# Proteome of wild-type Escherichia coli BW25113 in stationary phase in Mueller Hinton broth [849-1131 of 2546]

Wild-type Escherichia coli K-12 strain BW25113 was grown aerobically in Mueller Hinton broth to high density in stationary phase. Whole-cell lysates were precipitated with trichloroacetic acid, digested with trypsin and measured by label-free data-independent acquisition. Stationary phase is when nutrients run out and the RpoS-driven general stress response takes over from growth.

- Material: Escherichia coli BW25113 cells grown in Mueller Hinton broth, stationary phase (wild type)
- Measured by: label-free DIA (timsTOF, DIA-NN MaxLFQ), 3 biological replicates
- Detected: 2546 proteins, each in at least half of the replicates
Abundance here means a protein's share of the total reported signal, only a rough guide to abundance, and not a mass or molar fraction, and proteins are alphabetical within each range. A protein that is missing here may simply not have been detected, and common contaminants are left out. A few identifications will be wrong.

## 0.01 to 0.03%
- adhP, Alcohol dehydrogenase, propanol-preferring
- alaC, Glutamate-pyruvate aminotransferase AlaC
- amn, AMP nucleosidase
- amyA, Cytoplasmic alpha-amylase
- apaG, Protein ApaG
- aroH, Phospho-2-dehydro-3-deoxyheptonate aldolase, Trp-sensitive
- asmA, Protein AsmA
- asnB, Asparagine synthetase B [glutamine-hydrolyzing]
- atpC, ATP synthase epsilon chain
- bepA, Beta-barrel assembly-enhancing protease
- bglA, 6-phospho-beta-glucosidase BglA
- bglX, Periplasmic beta-glucosidase
- bioD2, ATP-dependent dethiobiotin synthetase BioD 2
- btsT, Pyruvate/proton symporter BtsT
- cfa, Cyclopropane-fatty-acyl-phospholipid synthase
- cheA, Chemotaxis protein CheA
- cheZ, Protein phosphatase CheZ
- coaBC, Coenzyme A biosynthesis bifunctional protein CoaBC
- cobB, NAD-dependent protein deacylase
- cobS, Adenosylcobinamide-GDP ribazoletransferase
- codA, Cytosine deaminase
- corC, Magnesium and cobalt efflux protein CorC
- cpdA, 3',5'-cyclic adenosine monophosphate phosphodiesterase CpdA
- csiE, Stationary phase-inducible protein CsiE
- cysH, Phosphoadenosine 5'-phosphosulfate reductase
- cysP, Thiosulfate-binding protein
- cysZ, Sulfate transporter CysZ
- damX, Cell division protein DamX
- dapB, 4-hydroxy-tetrahydrodipicolinate reductase
- deoA, Thymidine phosphorylase
- dgcJ, Probable diguanylate cyclase DgcJ
- dmsB, Anaerobic dimethyl sulfoxide reductase chain B
- dnaN, Beta sliding clamp
- dsbC, Thiol:disulfide interchange protein DsbC
- dxs, 1-deoxy-D-xylulose-5-phosphate synthase
- erfK, Probable L,D-transpeptidase ErfK/SrfK
- eutB, Ethanolamine ammonia-lyase large subunit
- eutC, Ethanolamine ammonia-lyase small subunit
- exuR, Exu regulon transcriptional regulator
- fadH, 2,4-dienoyl-CoA reductase [(2E)-enoyl-CoA-producing]
- fdx, 2Fe-2S ferredoxin
- fis, DNA-binding protein Fis
- fliA, RNA polymerase sigma factor FliA
- fliD, Flagellar hook-associated protein 2
- fliG, Flagellar motor switch protein FliG
- fliM, Flagellar motor switch protein FliM
- fre, NAD(P)H-flavin reductase
- frsA, Esterase FrsA
- ftsA, Cell division protein FtsA
- fucI, L-fucose isomerase
- fucR, L-fucose operon activator
- fucU, L-fucose mutarotase
- galE, UDP-glucose 4-epimerase
- garL, 5-keto-4-deoxy-D-glucarate aldolase
- gloB, Hydroxyacylglutathione hydrolase GloB
- glpX, Fructose-1,6-bisphosphatase 1 class 2
- glrK, Sensor histidine kinase GlrK
- guaC, GMP reductase
- gutQ, Arabinose 5-phosphate isomerase GutQ
- hemC, Porphobilinogen deaminase
- hemY, Protein HemY
- hflX, GTPase HflX
- hscA, Chaperone protein HscA
- hsdM, Type I restriction enzyme EcoKI methylase subunit
- hxpB, Hexitol phosphatase B
- hybA, Hydrogenase-2 operon protein HybA
- ilvY, HTH-type transcriptional regulator IlvY
- iraP, Anti-adapter protein IraP
- ispF, 2-C-methyl-D-erythritol 2,4-cyclodiphosphate synthase
- kdgK, 2-dehydro-3-deoxygluconokinase
- kdsB, 3-deoxy-manno-octulosonate cytidylyltransferase
- kefC, Glutathione-regulated potassium-efflux system protein KefC
- kgtP, Alpha-ketoglutarate permease
- livJ, Leu/Ile/Val-binding protein
- lolA, Outer-membrane lipoprotein carrier protein
- lolB, Outer-membrane lipoprotein LolB
- lpoA, Penicillin-binding protein activator LpoA
- lptD, LPS-assembly protein LptD
- lptE, LPS-assembly lipoprotein LptE
- lpxA, Acyl-[acyl-carrier-protein]--UDP-N-acetylglucosamine O-acyltransferase
- lpxC, UDP-3-O-acyl-N-acetylglucosamine deacetylase
- lsrR, Transcriptional regulator LsrR
- mak, Fructokinase
- malF, Maltose/maltodextrin transport system permease protein MalF
- mcbR, HTH-type transcriptional regulator McbR
- mdaB, NADPH:quinone oxidoreductase MdaB
- mdoD, Glucans biosynthesis protein D
- mdtK, Multidrug resistance protein MdtK
- metJ, Met repressor
- mfd, Transcription-repair-coupling factor
- mglA, Galactose/methyl galactoside import ATP-binding protein MglA
- mglC, Galactose/methyl galactoside import permease protein MglC
- mgsA, Methylglyoxal synthase
- mlaF, Intermembrane phospholipid transport system ATP-binding protein MlaF
- mlrA, HTH-type transcriptional regulator MlrA
- mnmA, tRNA-specific 2-thiouridylase MnmA
- mppA, Periplasmic murein peptide-binding protein MppA
- msrB, Peptide methionine sulfoxide reductase MsrB
- msrC, Free methionine-R-sulfoxide reductase
- murA, UDP-N-acetylglucosamine 1-carboxyvinyltransferase
- nagA, N-acetylglucosamine-6-phosphate deacetylase
- nagC, DNA-binding transcriptional dual regulator NagC
- narI, Respiratory nitrate reductase 1 gamma chain
- ndh, Type II NADH:quinone oxidoreductase
- nfsA, Oxygen-insensitive NADPH nitroreductase
- nlpE, Lipoprotein NlpE
- nnr, Bifunctional NAD(P)H-hydrate repair enzyme Nnr
- nrdR, Transcriptional repressor NrdR
- obgE, GTPase ObgE/CgtA
- otsA, Trehalose-6-phosphate synthase
- oxyR, DNA-binding transcriptional dual regulator OxyR
- panD, Aspartate 1-decarboxylase
- parC, DNA topoisomerase 4 subunit A
- pcm, Protein-L-isoaspartate O-methyltransferase
- pdxH, Pyridoxine/pyridoxamine 5'-phosphate oxidase
- pdxI, Pyridoxine 4-dehydrogenase
- pfkB, ATP-dependent 6-phosphofructokinase isozyme 2
- ppnP, Pyrimidine/purine nucleoside phosphorylase
- ppsR, Phosphoenolpyruvate synthase regulatory protein
- pqiB, Intermembrane transport protein PqiB
- prc, Tail-specific protease
- proB, Glutamate 5-kinase
- prpB, 2-methylisocitrate lyase
- psd, Phosphatidylserine decarboxylase proenzyme
- pstS, Phosphate-binding protein PstS
- pth, Peptidyl-tRNA hydrolase
- ptsN, Nitrogen regulatory protein
- ptsP, Phosphoenolpyruvate-dependent phosphotransferase system
- purE, N5-carboxyaminoimidazole ribonucleotide mutase
- purN, Phosphoribosylglycinamide formyltransferase
- pxpB, 5-oxoprolinase subunit B
- pyrF, Orotidine 5'-phosphate decarboxylase
- racC, Protein RacC
- rfbD, dTDP-4-dehydrorhamnose reductase
- ribD, Riboflavin biosynthesis protein RibD
- rihA, Pyrimidine-specific ribonucleoside hydrolase RihA
- rihC, Non-specific ribonucleoside hydrolase RihC
- rnb, Exoribonuclease 2
- rnk, Regulator of nucleoside diphosphate kinase
- roxA, Ribosomal protein uL16 3-hydroxylase
- rplW, Large ribosomal subunit protein uL23
- rpoS, RNA polymerase sigma factor RpoS
- rsmC, Ribosomal RNA small subunit methyltransferase C
- rstA, Transcriptional regulatory protein RstA
- secD, Protein translocase subunit SecD
- sohB, Probable protease SohB
- speG, Spermidine N(1)-acetyltransferase
- sspB, Stringent starvation protein B
- stpA, DNA-binding protein StpA
- sufC, Probable ATP-dependent transporter SufC
- suhB, Nus factor SuhB
- tam, Trans-aconitate 2-methyltransferase
- tamB, Translocation and assembly module subunit TamB
- tesB, Acyl-CoA thioesterase 2
- thyA, Thymidylate synthase
- tldD, Metalloprotease TldD
- trpA, Tryptophan synthase alpha chain
- trxC, Thioredoxin 2
- tsaE, tRNA threonylcarbamoyladenosine biosynthesis protein TsaE
- tusA, Sulfur carrier protein TusA
- ubiD, 3-octaprenyl-4-hydroxybenzoate carboxy-lyase
- ubiF, 3-demethoxyubiquinol 3-hydroxylase
- ugpB, sn-glycerol-3-phosphate-binding periplasmic protein UgpB
- ugpQ, Glycerophosphodiester phosphodiesterase, cytoplasmic
- uxaC, Uronate isomerase
- uxuB, D-mannonate oxidoreductase
- wbbI, Beta-1,6-galactofuranosyltransferase WbbI
- xthA, Exodeoxyribonuclease III
- yacL, UPF0231 protein YacL
- yagU, Inner membrane protein YagU
- yahJ, Uncharacterized protein YahJ
- yajL, Protein/nucleic acid deglycase 3
- ybcJ, Putative RNA-binding protein YbcJ
- yccX, Acylphosphatase
- ycgR, Flagellar brake protein YcgR
- ydcR, Uncharacterized HTH-type transcriptional regulator YdcR
- ydiJ, D-2-hydroxyglutarate dehydrogenase
- yebE, Inner membrane protein YebE
- yebY, Uncharacterized protein YebY
- yeeN, Probable transcriptional regulatory protein YeeN
- yejL, UPF0352 protein YejL
- yfcE, Phosphodiesterase YfcE
- yfeC, Uncharacterized protein YfeC
- yfeY, Uncharacterized protein YfeY
- yffB, Protein YffB
- yffS, Uncharacterized protein YffS
- yfiH, Purine nucleoside phosphorylase YfiH
- ygdI, Uncharacterized lipoprotein YgdI
- ygfF, Uncharacterized oxidoreductase YgfF
- yggN, Uncharacterized protein YggN
- yggT, Uncharacterized protein YggT
- ygiC, Putative acid--amine ligase YgiC
- ygiF, Inorganic triphosphatase
- ygjR, Uncharacterized oxidoreductase YgjR
- yhbO, Protein/nucleic acid deglycase 2
- yhhW, Quercetin 2,3-dioxygenase
- yhjJ, Protein YhjJ
- yibF, Uncharacterized GST-like protein YibF
- yidB, Uncharacterized protein YidB
- yjcH, Inner membrane protein YjcH
- yjdN, Protein YjdN
- yjeI, Uncharacterized protein YjeI
- yjgR, Uncharacterized protein YjgR
- ynjE, Thiosulfate sulfurtransferase YnjE
- yqcA, Flavodoxin YqcA
- ytfJ, Uncharacterized protein YtfJ
- zur, Zinc uptake regulation protein

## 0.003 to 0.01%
- add, Adenosine deaminase
- aphA, Class B acid phosphatase
- aroD, 3-dehydroquinate dehydratase
- azoR, FMN-dependent NADH:quinone oxidoreductase
- creA, Protein CreA
- cueO, Multicopper oxidase CueO
- dedD, Cell division protein DedD
- dinI, DNA damage-inducible protein I
- dmsA, Dimethyl sulfoxide reductase DmsA
- entB, Enterobactin synthase component B
- epd, D-erythrose-4-phosphate dehydrogenase
- eutM, Bacterial microcompartment shell protein EutM
- fkpB, FKBP-type 16 kDa peptidyl-prolyl cis-trans isomerase
- flgE, Flagellar hook protein FlgE
- flgH, Flagellar L-ring protein
- ghrA, Glyoxylate/hydroxypyruvate reductase A
- glaH, Glutarate 2-hydroxylase
- glgS, Surface composition regulator
- glgX, Glycogen debranching enzyme
- glpR, Glycerol-3-phosphate regulon repressor
- gudD, Glucarate dehydratase
- hisD, Histidinol dehydrogenase
- hmp, Flavohemoprotein
- ilvB, Acetolactate synthase isozyme 1 large subunit
- ilvN, Acetolactate synthase isozyme 1 small subunit
- insH21/insH1/insH2/…, Transposase InsH for insertion sequence element IS5U
- ispA, Farnesyl diphosphate synthase
- ispB, Octaprenyl diphosphate synthase
- ispH, 4-hydroxy-3-methylbut-2-enyl diphosphate reductase
- ldcC, Constitutive lysine decarboxylase
- lnt, Apolipoprotein N-acyltransferase
- lpxD, UDP-3-O-(3-hydroxymyristoyl)glucosamine N-acyltransferase
- mlaB, Intermembrane phospholipid transport system binding protein MlaB
- moaE, Molybdopterin synthase catalytic subunit
- mrp, Iron-sulfur cluster carrier protein
- mutS, DNA mismatch repair protein MutS
- nlpA, Lipoprotein 28
- nrdD, Anaerobic ribonucleoside-triphosphate reductase
- pitA, Low-affinity inorganic phosphate transporter PitA
- ppx, Exopolyphosphatase
- prfC, Peptide chain release factor RF3
- priA, Replication restart protein PriA
- pyrD, Dihydroorotate dehydrogenase (quinone)
- rapA, RNA polymerase-associated protein RapA
- rdgC, Recombination-associated protein RdgC
- relB, Antitoxin RelB
- ribF, Bifunctional riboflavin kinase/FMN adenylyltransferase
- rlpA, Endolytic peptidoglycan transglycosylase RlpA
- rsgA, Small ribosomal subunit biogenesis GTPase RsgA
- rsmH, Ribosomal RNA small subunit methyltransferase H
- sdhC, Succinate dehydrogenase cytochrome b556 subunit
- speE, Polyamine aminopropyltransferase
- sufA, Iron-sulfur cluster assembly protein SufA
- tas, Protein tas
- tcyL, L-cystine transport system permease protein TcyL
- tcyP, L-cystine transporter TcyP
- treA, Periplasmic trehalase
- trpE, Anthranilate synthase component 1
- tyrB, Aromatic-amino-acid aminotransferase
- udk, Uridine kinase
- uvrA, UvrABC system protein A
- uvrB, UvrABC system protein B
- ybiT, Probable ATP-binding protein YbiT
- ybiV, Sugar phosphatase YbiV
- yciF, Protein YciF
- yciT, Uncharacterized HTH-type transcriptional regulator YciT
- ydcF, Protein YdcF
- yecD, Isochorismatase family protein YecD
- yedP, Mannosyl-3-phosphoglycerate phosphatase
- yejK, Nucleoid-associated protein YejK
- ygeW, Putative carbamoyltransferase YgeW
- yodD, Uncharacterized protein YodD
- yqjE, Inner membrane protein YqjE
- yqjH, NADPH-dependent ferric-chelate reductase
- ytfB, Cell division protein YtfB
- ytfP, Gamma-glutamylcyclotransferase family protein YtfP